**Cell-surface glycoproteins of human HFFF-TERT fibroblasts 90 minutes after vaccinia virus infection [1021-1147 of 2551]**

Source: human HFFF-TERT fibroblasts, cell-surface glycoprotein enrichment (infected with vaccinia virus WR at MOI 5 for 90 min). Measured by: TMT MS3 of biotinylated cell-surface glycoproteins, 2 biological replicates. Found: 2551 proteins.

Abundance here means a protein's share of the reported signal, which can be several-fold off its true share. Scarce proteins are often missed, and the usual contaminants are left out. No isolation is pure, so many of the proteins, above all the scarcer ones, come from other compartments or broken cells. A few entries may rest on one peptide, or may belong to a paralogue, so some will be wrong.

| Rank | Gene | Protein | Share (ppm) | Found in | Usual location |
| --- | --- | --- | --- | --- | --- |
| 1021 | RAB23 | Ras-related protein Rab-23 | 77 | 2/2 | cell membrane and cytoplasm |
| 1022 | NUCB2 | Nucleobindin-2 | 77 | 2/2 | Golgi and membrane |
| 1023 | LRIG3 | Leucine-rich repeats and immunoglobulin-like domains protein 3 | 76 | 2/2 | cell membrane and cytoplasmic vesicle membrane |
| 1024 | EIF5 | Eukaryotic translation initiation factor 5 | 76 | 2/2 | cytoplasm |
| 1025 | CLSTN1 | Calsyntenin-1 | 76 | 2/2 | postsynaptic cell membrane and endoplasmic reticulum |
| 1026 | CNN3 | Calponin-3 | 76 | 2/2 |  |
| 1027 | COL4A1 | Collagen alpha-1(IV) chain | 76 | 2/2 | secreted and extracellular space |
| 1028 | TPM1 | Tropomyosin alpha-1 chain | 75 | 2/2 | cytoplasm and cytoskeleton |
| 1029 | ARFGEF1 | Brefeldin A-inhibited guanine nucleotide-exchange protein 1 | 75 | 2/2 | cytoplasm and perinuclear region |
| 1030 | NEK7 | Serine/threonine-protein kinase Nek7 | 75 | 2/2 | nucleus and cytoplasm |
| 1031 | CDCP1 | CUB domain-containing protein 1 | 75 | 2/2 | cell membrane and secreted |
| 1032 | PARK7 | Parkinson disease protein 7 | 75 | 2/2 | cell membrane and cytoplasm |
| 1033 | NAP1L1 | Nucleosome assembly protein 1-like 1 | 75 | 2/2 | nucleus and melanosome |
| 1034 | NBEA | Neurobeachin | 74 | 1/2 | cytoplasm and membrane |
| 1035 | PYGL | Glycogen phosphorylase, liver form | 74 | 2/2 | cytoplasm and cytosol |
| 1036 | SEC63 | Translocation protein SEC63 homolog | 74 | 2/2 | endoplasmic reticulum |
| 1037 | PSME1 | Proteasome activator complex subunit 1 | 74 | 2/2 |  |
| 1038 | ACVR2A | Activin receptor type-2A | 73 | 2/2 | cell membrane |
| 1039 | YARS1 | Tyrosine--tRNA ligase, cytoplasmic | 73 | 2/2 | cytoplasm and nucleus |
| 1040 | CSRP2 | Cysteine and glycine-rich protein 2 | 73 | 2/2 | nucleus |
| 1041 | RPL13 | Large ribosomal subunit protein eL13 | 73 | 2/2 | cytoplasm |
| 1042 | SLC2A12 | Solute carrier family 2, facilitated glucose transporter member 12 | 73 | 2/2 | cell membrane and endomembrane system |
| 1043 | NDST1 | Bifunctional heparan sulfate N-deacetylase/N-sulfotransferase 1 | 73 | 2/2 | Golgi |
| 1044 | AHCY | Adenosylhomocysteinase | 73 | 2/2 | cytoplasm and melanosome |
| 1045 | SEC24D | Protein transport protein Sec24D | 73 | 2/2 | cytoplasmic vesicle and copii-coated vesicle membrane |
| 1046 | RAB4B | Ras-related protein Rab-4B | 73 | 2/2 | cell membrane and early endosome membrane |
| 1047 | NCAPG2 | Condensin-2 complex subunit G2 | 73 | 1/2 | nucleus |
| 1048 | DST | Dystonin | 72 | 2/2 | cytoplasm and cytoskeleton |
| 1049 | SWAP70 | Switch-associated protein 70 | 72 | 2/2 | cytoplasm and cell membrane |
| 1050 | SLC22A5 | Organic cation/carnitine transporter 2 | 72 | 2/2 | cell membrane and apical cell membrane |
| 1051 | PPP1CA | Serine/threonine-protein phosphatase PP1-alpha catalytic subunit | 72 | 2/2 | cytoplasm and nucleus |
| 1052 | CIT | Citron Rho-interacting kinase | 72 | 2/2 | cytoplasm |
| 1053 | KCT2 | Keratinocyte-associated transmembrane protein 2 | 71 | 2/2 | membrane |
| 1054 | PPP2R2A | Serine/threonine-protein phosphatase 2A 55 kDa regulatory subunit B alpha isoform | 71 | 2/2 |  |
| 1055 | UBA2 | SUMO-activating enzyme subunit 2 | 71 | 2/2 | cytoplasm and nucleus |
| 1056 | PPIB | Peptidyl-prolyl cis-trans isomerase B | 71 | 2/2 | virion and endoplasmic reticulum |
| 1057 | ENDOD1 | Endonuclease domain-containing 1 protein | 71 | 2/2 | secreted |
| 1058 | VDAC3 | Non-selective voltage-gated ion channel VDAC3 | 71 | 2/2 | mitochondrion and membrane |
| 1059 | CUL4B | Cullin-4B | 71 | 2/2 | cytoplasm and nucleus |
| 1060 | THBS4 | Thrombospondin-4 | 71 | 2/2 | endoplasmic reticulum and sarcoplasmic reticulum |
| 1061 | RTN4RL2 | Reticulon-4 receptor-like 2 | 70 | 2/2 | cell membrane and membrane raft |
| 1062 | SLC6A8 | Sodium- and chloride-dependent creatine transporter 1 | 70 | 2/2 | cell membrane and apical cell membrane |
| 1063 | IFNAR2 | Interferon alpha/beta receptor 2 | 70 | 2/2 | cell membrane and secreted |
| 1064 | THSD1 | Thrombospondin type-1 domain-containing protein 1 | 70 | 2/2 | endosome membrane and cell junction |
| 1065 | GREM1 | Gremlin-1 | 70 | 2/2 | secreted |
| 1066 | RCC2 | Protein RCC2 | 70 | 2/2 | nucleus and nucleolus |
| 1067 | ESYT1 | Extended synaptotagmin-1 | 70 | 2/2 | endoplasmic reticulum and cell membrane |
| 1068 | CLEC3B | Tetranectin | 70 | 2/2 | secreted |
| 1069 | DLL4 | Delta-like protein 4 | 70 | 2/2 | cell membrane |
| 1070 | TIMP1 | Metalloproteinase inhibitor 1 | 69 | 2/2 | secreted |
| 1071 | CKAP5 | Cytoskeleton-associated protein 5 | 69 | 2/2 | cytoplasm and cytoskeleton |
| 1072 | RPS27 | Small ribosomal subunit protein eS27 | 69 | 2/2 | cytoplasm and nucleus |
| 1073 | CLU | Clusterin | 69 | 2/2 | secreted and cytoplasm |
| 1074 | ESD | S-formylglutathione hydrolase | 69 | 2/2 | cytoplasm and cytoplasmic vesicle |
| 1075 | RCN1 | Reticulocalbin-1 | 69 | 2/2 | endoplasmic reticulum |
| 1076 | HECTD4 | Probable E3 ubiquitin-protein ligase HECTD4 | 69 | 1/2 | membrane |
| 1077 | SEPTIN11 | Septin-11 | 69 | 2/2 | cytoplasm and cytoskeleton |
| 1078 | FAF2 | FAS-associated factor 2 | 69 | 2/2 | cytoplasm and lipid droplet |
| 1079 | BACE1 | Beta-secretase 1 | 69 | 2/2 | cell membrane and Golgi |
| 1080 | CXCL16 | C-X-C motif chemokine 16 | 69 | 2/2 | cell membrane and secreted |
| 1081 | LYZ | Lysozyme C | 69 | 2/2 | secreted |
| 1082 | RPL3 | Large ribosomal subunit protein uL3 | 69 | 2/2 | nucleus and nucleolus |
| 1083 | PPP2R1B | Serine/threonine-protein phosphatase 2A 65 kDa regulatory subunit A beta isoform | 68 | 2/2 |  |
| 1084 | LRRC8C | Volume-regulated anion channel subunit LRRC8C | 68 | 2/2 | cell membrane and endoplasmic reticulum |
| 1085 | ACAA2 | 3-ketoacyl-CoA thiolase, mitochondrial | 68 | 2/2 | mitochondrion |
| 1086 | SLC45A4 | Solute carrier family 45 member 4 | 68 | 2/2 | membrane |
| 1087 | PTPRB | Receptor-type tyrosine-protein phosphatase beta | 68 | 2/2 | membrane |
| 1088 | PAICS | Bifunctional phosphoribosylaminoimidazole carboxylase/phosphoribosylaminoimidazole succinocarboxamide synthetase | 68 | 2/2 |  |
| 1089 | TGFB1 | Transforming growth factor beta-1 proprotein | 68 | 2/2 | secreted and extracellular space |
| 1090 | RHOC | Rho-related GTP-binding protein RhoC | 68 | 2/2 | cell membrane and cleavage furrow |
| 1091 | SYNE2 | Nesprin-2 | 68 | 2/2 | nucleus and sarcoplasmic reticulum membrane |
| 1092 | AP2S1 | AP-2 complex subunit sigma | 67 | 2/2 | cell membrane and membrane |
| 1093 | LRRC8D | Volume-regulated anion channel subunit LRRC8D | 67 | 2/2 | cell membrane and endoplasmic reticulum |
| 1094 | REEP5 | Receptor expression-enhancing protein 5 | 67 | 2/2 | endoplasmic reticulum and sarcoplasmic reticulum membrane |
| 1095 | CYRIB | CYFIP-related Rac1 interactor B | 67 | 2/2 | membrane and mitochondrion |
| 1096 | CARMIL1 | F-actin-uncapping protein LRRC16A | 67 | 2/2 | cytoplasm and cytoskeleton |
| 1097 | TCP1 | T-complex protein 1 subunit alpha | 67 | 2/2 | cytoplasm and cytosol |
| 1098 | GPR108 | Protein GPR108 | 67 | 2/2 | Golgi |
| 1099 | STT3B | Dolichyl-diphosphooligosaccharide--protein glycosyltransferase subunit STT3B | 67 | 2/2 | endoplasmic reticulum |
| 1100 | LYPD6 | Ly6/PLAUR domain-containing protein 6 | 67 | 2/2 | secreted and cytoplasm |
| 1101 | RAB8A | Ras-related protein Rab-8A | 67 | 2/2 | cell membrane and Golgi |
| 1102 | H3C1 | Histone H3.1 | 66 | 2/2 | nucleus and chromosome |
| 1103 | FN3KRP | Ketosamine-3-kinase | 66 | 1/2 |  |
| 1104 | CYFIP2 | Cytoplasmic FMR1-interacting protein 2 | 66 | 2/2 | cytoplasm and nucleus |
| 1105 | HADHB | Trifunctional enzyme subunit beta, mitochondrial | 66 | 2/2 | mitochondrion and endoplasmic reticulum |
| 1106 | SLC16A2 | Monocarboxylate transporter 8 | 66 | 2/2 | cell membrane and apical cell membrane |
| 1107 | DAD1 | Dolichyl-diphosphooligosaccharide--protein glycosyltransferase subunit DAD1 | 66 | 2/2 | endoplasmic reticulum |
| 1108 | RAB40C | Ras-related protein Rab-40C | 66 | 1/2 | cell membrane and cytoplasm |
| 1109 | RRAS2 | Ras-related protein R-Ras2 | 66 | 2/2 | cell membrane and Golgi |
| 1110 | MAP1B | Microtubule-associated protein 1B | 66 | 2/2 | cytoplasm and cytoskeleton |
| 1111 | SRSF11 | Serine/arginine-rich splicing factor 11 | 66 | 2/2 | nucleus |
| 1112 | ABCE1 | ATP-binding cassette sub-family E member 1 | 65 | 2/2 | cytoplasm and mitochondrion |
| 1113 | GYG1 | Glycogenin-1 | 65 | 2/2 | cytoplasm and nucleus |
| 1114 | SSTR1 | Somatostatin receptor type 1 | 65 | 2/2 | cell membrane |
| 1115 | SPARC | SPARC | 65 | 2/2 | secreted and extracellular space |
| 1116 | PPL | Periplakin | 65 | 1/2 | cell junction and desmosome |
| 1117 | FADS2 | Acyl-CoA 6-desaturase | 65 | 2/2 | endoplasmic reticulum |
| 1118 | SCARA3 | Scavenger receptor class A member 3 | 65 | 2/2 | endoplasmic reticulum and Golgi |
| 1119 | ARHGEF1 | Rho guanine nucleotide exchange factor 1 | 64 | 2/2 | cytoplasm and membrane |
| 1120 | YIPF1 | Protein YIPF1 | 64 | 2/2 | Golgi and late endosome membrane |
| 1121 | SLC4A3 | Anion exchange protein 3 | 64 | 2/2 | cell membrane |
| 1122 | MARS1 | Methionine--tRNA ligase, cytoplasmic | 64 | 2/2 | cytoplasm and cytosol |
| 1123 | BGN | Biglycan | 64 | 2/2 | secreted and extracellular space |
| 1124 | HUWE1 | E3 ubiquitin-protein ligase HUWE1 | 64 | 2/2 | cytoplasm and nucleus |
| 1125 | SDC3 | Syndecan-3 | 64 | 1/2 | cell membrane |
| 1126 | SRSF3 | Serine/arginine-rich splicing factor 3 | 64 | 2/2 | nucleus and cytoplasm |
| 1127 | CD9 | CD9 antigen | 63 | 2/2 | cell membrane and membrane |
| 1128 | MDH2 | Malate dehydrogenase, mitochondrial | 63 | 2/2 | mitochondrion |
| 1129 | RTN4 | Reticulon-4 | 63 | 2/2 | endoplasmic reticulum and cell membrane |
| 1130 | MASP1 | Mannan-binding lectin serine protease 1 | 63 | 2/2 | secreted |
| 1131 | TMEM106B | Transmembrane protein 106B | 63 | 2/2 | late endosome membrane and lysosome |
| 1132 | MEAK7 | MTOR-associated protein MEAK7 | 62 | 2/2 | membrane and cytoplasm |
| 1133 | TBC1D10B | TBC1 domain family member 10B | 62 | 2/2 | cytoplasm and cell membrane |
| 1134 | HSPA2 | Heat shock-related 70 kDa protein 2 | 62 | 2/2 | cytoplasm and cytoskeleton |
| 1135 | HGS | Hepatocyte growth factor-regulated tyrosine kinase substrate | 62 | 2/2 | cytoplasm and early endosome membrane |
| 1136 | SLC25A6 | ADP/ATP translocase 3 | 62 | 2/2 | mitochondrion and membrane |
| 1137 | RPS14 | Small ribosomal subunit protein uS11 | 61 | 2/2 | cytoplasm and nucleus |
| 1138 | NUDC | Nuclear migration protein nudC | 61 | 2/2 | cytoplasm and cytoskeleton |
| 1139 | SEMA6D | Semaphorin-6D | 61 | 2/2 | cell membrane and cytoplasm |
| 1140 | PEBP1 | Phosphatidylethanolamine-binding protein 1 | 61 | 2/2 | cytoplasm |
| 1141 | SCD | Stearoyl-CoA desaturase | 61 | 2/2 | endoplasmic reticulum |
| 1142 | CACNA2D2 | Voltage-dependent calcium channel subunit alpha-2/delta-2 | 61 | 1/2 | membrane |
| 1143 | RAB1A | Ras-related protein Rab-1A | 61 | 2/2 | Golgi and endoplasmic reticulum |
| 1144 | BST2 | Bone marrow stromal antigen 2 | 61 | 2/2 | Golgi and cell membrane |
| 1145 | RRBP1 | Ribosome-binding protein 1 | 61 | 2/2 | endoplasmic reticulum |
| 1146 | GNA12 | Guanine nucleotide-binding protein subunit alpha-12 | 60 | 2/2 | cell membrane and lateral cell membrane |
| 1147 | MYH10 | Myosin-10 | 60 | 2/2 | cell projection and lamellipodium |